Title: HMCN1 – Hemicentin-1 in Homo sapiens

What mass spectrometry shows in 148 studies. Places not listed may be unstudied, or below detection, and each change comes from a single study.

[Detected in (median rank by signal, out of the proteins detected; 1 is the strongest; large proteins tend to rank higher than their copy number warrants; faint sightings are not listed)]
- valve interstitial cells — rank 86 of 7600 (1 study)
- Ewing sarcoma xenograft tumors (Homo sapiens with Mus musculus) — rank 90 of 5600 (1 study)
- urine — rank 130 of 810 (14 studies, middle half 100 to 250)
- mural thrombus — rank 300 of 1700 (1 study)
- fibroblastic foci — rank 380 of 2700 (1 study)
- carotid atherosclerotic plaque — rank 530 of 3000 (2 studies, 320 to 740)
- infrarenal aorta — rank 510 of 2300 (1 study)
- inner annulus fibrosus — rank 410 of 970 (1 study)
- pancreatic tumor — rank 1300 of 8200 (2 studies)
- aqueous humor — rank 570 of 1500 (2 studies, 220 to 920)
- carotid artery — rank 680 of 2200 (1 study)
- outer annulus fibrosus — rank 590 of 1500 (1 study)
- thoracic aorta — rank 1300 of 6800 (1 study)
- lentoid bodies — rank 1500 of 8700 (1 study)
- NP/inner annulus fibrosus — rank 500 of 990 (1 study)
- choroid plexus organoids — rank 1300 of 6300 (1 study)
- nasal mucosa — rank 1000 of 4000 (1 study)
- midbrain organoids — rank 1500 of 6300 (1 study)
- pancreatic tumor stroma — rank 810 of 1900 (1 study)
- amniotic fluid — rank 800 of 1700 (2 studies, 570 to 1000)
- A549-ACE2 cells (Homo sapiens with Severe acute respiratory syndrome coronavirus 2) — rank 1500 of 5700 (1 study)
- cerebrospinal fluid — rank 660 of 1100 (2 studies, 540 to 780)
- stem cell-derived cardiomyocyte aggregates — rank 1200 of 4000 (1 study)
- metastatic pancreatic ductal adenocarcinoma tumor — rank 1800 of 7000 (1 study)
- MD55A3 cells — rank 1900 of 7700 (1 study)
- craniopharyngioma — rank 1600 of 5300 (1 study)
- endothelial colony forming cells — rank 2100 of 8300 (1 study)
- dermal fibroblasts — rank 1700 of 5700 (5 studies, 400 to 2300)
- coronary artery endothelial cells — rank 1600 of 4800 (1 study)
- coronary artery smooth muscle cells — rank 1400 of 3600 (2 studies, 1400 to 1500)
- HepAD38 cells — rank 1600 of 4400 (1 study)
- mitral valve — rank 1300 of 3000 (1 study)
- A549-ACE2 cells — rank 1900 of 5700 (1 study)
- granulosa cells — rank 1800 of 4600 (1 study)
- lung — rank 2300 of 7300 (4 studies, 1200 to 5900)
- head and neck squamous cell carcinoma tumor — rank 2600 of 9200 (1 study)
- Ewing sarcoma cells — rank 2300 of 7300 (1 study)
- esophagus — rank 1100 of 1600 (1 study)
- lung tumor — rank 2200 of 5900 (2 studies, 2100 to 2200)
- MEL202 R625G-DEG cells — rank 2600 of 7900 (1 study)
- pancreatic stroma — rank 1300 of 2000 (1 study)
- HUVEC — rank 2600 of 7500 (2 studies)
- WM239A cells — rank 2500 of 7200 (1 study)
- femoral artery — rank 1800 of 3600 (1 study)
- heart left ventricle — rank 1500 of 2500 (1 study)
- aortic valve — rank 1900 of 3800 (1 study)
- melanoma — rank 2900 of 7400 (2 studies, 2500 to 3300)
- sonicate fluid — rank 1800 of 2700 (1 study)
- 3D bone model — rank 2000 of 3300 (1 study)
- KGN cells — rank 2200 of 4100 (1 study)
- A549-ACE2 cells (Homo sapiens with Severe acute respiratory syndrome-related coronavirus) — rank 2500 of 4800 (1 study)
- temporal artery — rank 2400 of 4200 (1 study)
- pancreatic neuroendocrine neoplasm — rank 3100 of 7000 (1 study)
- A673 cells — rank 2800 of 5900 (2 studies, 1900 to 3800)
- skin — rank 2500 of 4700 (3 studies, 1600 to 2700)
- hepatic stellate cells — rank 3000 of 6400 (1 study)
- bile duct — rank 2600 of 4600 (1 study)
- ovarian tumor — rank 3200 of 6400 (1 study)
- cardiac endothelial cells — rank 3800 of 8400 (1 study)
- BT-549 cells — rank 3700 of 7500 (1 study)
- skin fibroblasts — rank 3600 of 6800 (2 studies, 1800 to 5400)
- liver — rank 3000 of 4700 (3 studies, 2800 to 3400)
- aortic endothelial cells — rank 4200 of 8600 (1 study)
- pancreas — rank 3400 of 5500 (2 studies, 2600 to 4100)
- liver endothelial cells — rank 4200 of 8400 (1 study)
- breast — rank 4000 of 7300 (1 study)
- blood outgrowth endothelial cells — rank 4300 of 8300 (1 study)
- MDA-MB-468 cells — rank 4900 of 11000 (1 study)
- U1 cells (Homo sapiens with Human immunodeficiency virus 1) — rank 3800 of 6400 (1 study)
- iPSC-derived neurons — rank 3900 of 6600 (1 study)
- Huh7 cells — rank 5100 of 11000 (1 study)
- synovial membrane — rank 4100 of 7000 (1 study)
- exocrine pancreas parenchyma — rank 3800 of 5900 (1 study)
- breast tumor — rank 4300 of 6700 (1 study)
- DU145 cells — rank 4100 of 6000 (1 study)
- liver metastasis — rank 4400 of 7000 (1 study)
- LNCaP cells — rank 4100 of 6000 (1 study)
- LS180 cells — rank 5600 of 11000 (1 study)
- embryoid bodies — rank 5100 of 9000 (1 study)
- mesangial cells — rank 4500 of 6800 (1 study)
- fibroblasts (Homo sapiens with human cytomegalovirus) — rank 4500 of 6600 (1 study)
- foreskin fibroblasts — rank 5600 of 9000 (1 study)
- SK-MEL-28 cells — rank 6500 of 11000 (1 study)
- kidney endothelial cells — rank 5800 of 8500 (1 study)
- 1321N1 cells — rank 6700 of 11000 (1 study)
- lung endothelial cells — rank 5900 of 8500 (1 study)
- HEK293 cells — rank 6800 of 11000 (1 study)

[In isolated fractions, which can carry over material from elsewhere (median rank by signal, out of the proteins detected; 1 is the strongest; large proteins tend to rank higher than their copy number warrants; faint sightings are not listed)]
- LN-229 cells, culture medium — rank 13 of 200 (1 study)
- RL95-2 cells, extracellular vesicles — rank 62 of 1400 (1 study)
- bone marrow mesenchymal stromal cells, culture medium — rank 96 of 1900 (1 study)
- PANC-1 cells, extracellular vesicles — rank 130 of 2500 (1 study)
- stem cells from human exfoliated deciduous teeth, culture medium — rank 120 of 2100 (1 study)
- medulloblastoma cell lines, extracellular vesicles — rank 38 of 180 (1 study)
- RPE-1 cells, cell-derived extracellular matrix — rank 100 of 1200 (1 study)
- dental pulp stem cells, culture medium — rank 150 of 2300 (1 study)
- adipose-derived stem cells, culture medium — rank 92 of 700 (1 study)
- glioblastoma cells, culture medium — rank 180 of 2300 (1 study)
- MCF-7 cells, extracellular vesicles — rank 250 of 2400 (2 studies, 40 to 460)
- aorta, heparin cation exchange peak — rank 250 of 1900 (1 study)
- cerebral organoids, extracellular vesicles — rank 210 of 1300 (1 study)
- HUVEC, culture medium — rank 340 of 3100 (1 study)
- aorta, whole extract — rank 330 of 2000 (1 study)
- Expi293F cells, extracellular vesicles — rank 420 of 2900 (1 study)
- trophectoderm stem cells, cell surface — rank 300 of 1000 (1 study)
- cerebrospinal fluid, extracellular vesicles — rank 360 of 1300 (1 study)
- mesenchymal stromal cells, extracellular vesicles — rank 500 of 2200 (1 study)
- HEK293T cells, culture medium — rank 460 of 1600 (1 study)
- metastatic melanoma tissue, extracellular vesicles — rank 940 of 6000 (1 study)
- lung cancer cell lines, culture medium — rank 790 of 4100 (1 study)
- cancer-associated fibroblasts, culture medium — rank 840 of 4100 (1 study)
- ASC52telo cells, extracellular vesicles — rank 1000 of 3700 (1 study)
- colorectal cancer cell lines, culture medium — rank 1100 of 4100 (1 study)
- engineered vascular tissue, ECM-enriched extract (guanidine) — rank 1600 of 7800 (1 study)
- glioblastoma cells, mitochondria-associated membranes — rank 1700 of 7500 (1 study)

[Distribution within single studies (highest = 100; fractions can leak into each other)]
- bone cancer cell lines 100, thyroid cancer cells 55, skin cancer cell lines 33, central nervous system cancer cell lines 20, down to pleura cancer cell lines 8
- MCF7 cells 100, HCC70 cells 29, BT-549 cells 26, HCC1937 cells 25, down to LCC2 cells 21
- MDA-MB-157 cells 100, MCF7 cells 83, HCC38 cells 80, CAL-51 cells 50, down to SUM149PT cells 38
- adipocytes 100, white adipose tissue 15
- lung cancer cell lines culture medium 100, cancer-associated fibroblasts culture medium 71, colorectal cancer cell lines culture medium 53, pancreatic cancer cell lines culture medium 43
- fractions of neural stem cells: cytosol 100, whole 96, nucleus 34

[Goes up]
- albumin-depleted amniotic fluid from pregnant women | about 26 weeks vs about 20 weeks of gestation | 1.4× (n=7)
- albumin-depleted amniotic fluid from pregnant women | about 31-33 weeks vs about 20 weeks of gestation | 1.5× (n=7)
- human Calu-3 lung adenocarcinoma cells | ancestral SARS-CoV-2 (7 days) vs UV-inactivated ancestral virus | 1.7× (n=3)
- human Calu-3 lung adenocarcinoma cells | ancestral SARS-CoV-2 (7 days) vs not infected | 1.7× (n=3)
- human Calu-3 lung adenocarcinoma cells | alpha variant SARS-CoV-2 (7 days) vs not infected | 1.6× (n=3)
- embryoid bodies differentiated from human H9 embryonic stem cells vs human H9 embryonic stem cells | embryoid body differentiation vs undifferentiated stem cells | 2.3× (n=3)
- human EW-1 Ewing sarcoma cells with doxycycline-inducible EWSR1-FLI1 shRNA | doxycycline-induced EWSR1-FLI1 knockdown vs untreated | 1.7× (n=3)
- human EW-22 Ewing sarcoma cells with doxycycline-inducible EWSR1-FLI1 shRNA | doxycycline-induced EWSR1-FLI1 knockdown vs untreated | 2.2× (n=3)
- human FreeStyle 293-F (HEK293) suspension cells | AAV5 triple transfection (72 h) vs mock transfection | 1.7× (n=3)
- human HFFF-TERT fibroblasts | vaccinia virus 8 h vs 18 h mock | 1.7× (n=3)
- human HFFF-TERT fibroblasts | vaccinia virus 12 h vs 18 h mock | 2.2× (n=3)
- decellularized extracellular matrix deposited by iPSC-derived cardiac fibroblasts | pro-fibrotic conditions (no bFGF, higher seeding density) vs control (bFGF) | 2× (n=3)
- culture medium of human kidney PDGFRβ+ mesenchymal cells | TGF-β1 (48 h) vs untreated | 1.5× (n=3)
- culture medium of human kidney PDGFRβ+ mesenchymal cells | TGF-β1 (72 h) vs untreated | 1.8× (n=3)
- culture medium of human kidney PDGFRβ+ mesenchymal cells | TGF-β1 (96 h) vs untreated | 2.1× (n=3)
- human MHH-ES-1 Ewing sarcoma cells with doxycycline-inducible EWSR1-FLI1 shRNA | doxycycline-induced EWSR1-FLI1 knockdown vs untreated | 2× (n=3)

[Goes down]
- human A375 melanoma cells | riboflavin-deficient vs 1 µM riboflavin medium, 144 h | quantified only in riboflavin 144 h (n=5)
- conditioned medium of human adipocytes differentiated in culture from adipose-derived stem cells | HSL siRNA knockdown vs control GFP siRNA | 3.1× (n=8)
- adrenal gland tissue from children | adrenocortical tumour vs normal adrenal tissue | 1.6× (n=32)
- concentrated conditioned medium of human bone marrow-derived multipotent stromal cells cultured in serum-free medium | CHIR99021 vs untreated | 2× (n=4)
- concentrated conditioned medium of human bone marrow-derived multipotent stromal cells cultured in serum-free medium | CHIR99021 plus IFN-gamma vs untreated | 2.5× (n=4)
- H9 human embryonic stem cells differentiating into induced neurons by NGN2 induction | day 1 vs day 0 of neuronal differentiation | 1.7× (n=2)
- H9 human embryonic stem cells differentiating into induced neurons by NGN2 induction | day 2 vs day 0 of neuronal differentiation | 1.6× (n=2)
- H9 human embryonic stem cells differentiating into induced neurons by NGN2 induction | day 4 vs day 0 of neuronal differentiation | 1.4× (n=2)
- H9 human embryonic stem cells differentiating into induced neurons by NGN2 induction | day 6 vs day 0 of neuronal differentiation | 1.6× (n=2); this study has 3 more such comparisons
- human induced pluripotent stem cells 201B7 vs human dermal fibroblasts HDF1388 in culture | iPSC 201B7 vs parental dermal fibroblasts | 8.2× (n=3)
- early-stage non-small cell lung cancer tumours | large cell carcinoma vs adenocarcinoma | 1.5× (n=22)
- early-stage non-small cell lung cancer tumours | large cell neuroendocrine carcinoma vs adenocarcinoma | 1.5× (n=10)
- human MD55A3 melanoma cells | IFNγ (250 U/ml, 48 h) vs untreated | 20× (n=2)
- human RH-1 Ewing sarcoma cells with doxycycline-inducible EWSR1-FLI1 shRNA | doxycycline-induced EWSR1-FLI1 knockdown vs untreated | 1.7× (n=3)
- human U1 promonocytic cells latently infected with HIV-1 | prostratin vs untreated | 1.7× (n=3)
- urine of adult people | CKD stage 5 vs healthy controls | 10× (n=6)
- urine of adult people | CKD stage 5 vs CKD stage 1 | 4.3× (n=9)

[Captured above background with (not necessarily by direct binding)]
- newly synthesized proteins enriched by click chemistry from culture medium of human A375 melanoma cells | AHA-labeled newly synthesized protein enrichment vs methionine-only negative control, both untreated | quantified only in AHA control (n=4)
- click chemistry streptavidin pull-downs (hydroxylamine eluted) from human HEK293T cells | alk-16 labelling vs DMSO, both hydroxylamine eluted | quantified only in alk-16 (n=3)

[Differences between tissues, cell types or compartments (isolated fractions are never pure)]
- Homo sapiens | primary adipocytes vs stromal vascular fraction | 16× higher (n=7)
- guanidine-HCl extracts of thoracic aortic aneurysm tissue from patients | anion exchange late peak vs protein extract | 18× lower (n=3)
- Homo sapiens | blood outgrowth endothelial cells vs umbilical vein endothelial cells, both untreated | 2.3× lower (n=3)
- Homo sapiens culture medium | CAF secretome vs colorectal cancer cell secretome | 1.3× higher (n=9)
- Homo sapiens cerebrospinal fluid | extracellular vesicles vs input CSF | 17× higher (n=2, technical repeats)
- Homo sapiens | cultured fibroblasts vs cultured keratinocytes | 21× lower (n=5)
- laser-capture microdissected formalin-fixed lung tissue from humans | fibroblastic foci vs IPF alveoli | 11× higher (n=12)
- human neural stem cells | nucleus vs whole cell input | 2.7× lower (n=4)
- human neural stem cells | nucleus vs cytosol | 2.9× lower (n=4)
- Homo sapiens | stroma vs tumor epithelium | quantified only in stroma (n=15)
- Homo sapiens | PC3 vs 22RV1 cells, both vehicle controls in full medium | 7.3× lower (n=2)
- Homo sapiens | subacromial bursa vs supraspinatus tendon | 1.6× lower (n=7)

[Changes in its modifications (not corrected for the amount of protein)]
- K1695 acetylation (Q96RW7): human HAP1 cells | MS-275 (3 µM, 24 h) vs untreated | 1.3× lower (n=3)